Mus musculus Zrsr2 U2 small nuclear ribonucleoprotein auxiliary factor 35 kDa subunit-related protein 2

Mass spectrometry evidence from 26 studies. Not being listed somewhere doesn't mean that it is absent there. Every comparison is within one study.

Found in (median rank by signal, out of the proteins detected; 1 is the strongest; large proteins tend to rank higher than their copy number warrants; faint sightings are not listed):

  NIH-3T3 cells [rank 2600 of 5700 (1 study)]
  ML-1 cells [rank 3500 of 7000 (1 study)]
  IMG microglial cells [rank 3800 of 8300 (1 study)]
  cytotoxic T cells [rank 4000 of 6000 (1 study)]
  CD8 T cells [rank 4400 of 7300 (2 studies, 3500 to 5300)]
  embryonic fibroblasts [rank 4400 of 7100 (2 studies, 4200 to 4500)]
  bone marrow inflammatory monocytes [rank 4400 of 6700 (1 study)]
  CD4+ T cells [rank 4800 of 7100 (1 study)]
  embryonic stem cells [rank 4900 of 7200 (5 studies, 2600 to 5600)]
  microglia [rank 4900 of 7000 (1 study)]
  bone marrow-derived macrophages [rank 5200 of 7800 (1 study)]
  blood progenitor cells [rank 5600 of 8300 (1 study)]

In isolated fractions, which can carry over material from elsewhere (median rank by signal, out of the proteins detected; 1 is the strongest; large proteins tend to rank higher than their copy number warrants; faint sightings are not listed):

  embryonic stem cells, chromatin [rank 2400 of 7900 (1 study)]

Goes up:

  LPS and IL-4 (24 h) vs naive, in CD19+ B cells sorted from lymph nodes of adult C57BL/6 mice: 1.8x (n=3)
  TLR9 ligand added vs none, in wild-type B cells stimulated with anti-IgM and anti-CD40, in splenic CD23+ B cells from mice, purified and stimulated in vitro: 1.3x (n=4)
  TLR9 ligand added vs none, in Rock1 knockout B cells stimulated with anti-IgM and anti-CD40, in splenic CD23+ B cells from mice, purified and stimulated in vitro: 1.4x (n=4)
  anti-CD40 + IL-4 (40 h) vs naive, in B cells purified from lymph nodes of adult C57BL/6 mice: 3.3x (n=3)
  anti-IgM + anti-CD40 + IL-4 (40 h) vs naive, in B cells purified from lymph nodes of adult C57BL/6 mice: 2x (n=3)
  anti-IgM + IL-4 (40 h) vs naive, in B cells purified from lymph nodes of adult C57BL/6 mice: 3.2x (n=3)
  wild-type Citrobacter rodentium infection vs uninfected, in intestinal epithelial cells isolated from the colon of mice: 1.5x (n=2)
  zygotene vs leptotene spermatocytes, in sorted male germ cells from mouse testis: 2x (n=3)

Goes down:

  4 weeks vs 1 week of age, in kidney of C57BL/6J mice: 1.9x (n=10)
  32 °C vs 37 °C, both in 350 mOsm/l medium, in quiescent primary lung fibroblasts from mice, grown to confluence in culture: 1.5x (n=2)

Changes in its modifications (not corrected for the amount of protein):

  S387 phosphorylation (Q62377): 32 °C vs 37 °C, both in 350 mOsm/l medium, in quiescent primary lung fibroblasts from mice, grown to confluence in culture: 1.4x lower (n=2)
  S389 phosphorylation (Q62377): JAK2 V617F vs wild-type JAK2, both untreated, in mouse Ba/F3 pro-B cells expressing JAK2: 1.5x lower (n=4)
  S389 phosphorylation (Q62377): 32 °C vs 37 °C, both in 350 mOsm/l medium, in quiescent primary lung fibroblasts from mice, grown to confluence in culture: 1.3x lower (n=2)
  Y393 phosphorylation (Q62377): 32 °C vs 37 °C, both in 350 mOsm/l medium, in quiescent primary lung fibroblasts from mice, grown to confluence in culture: 1.4x lower (n=2)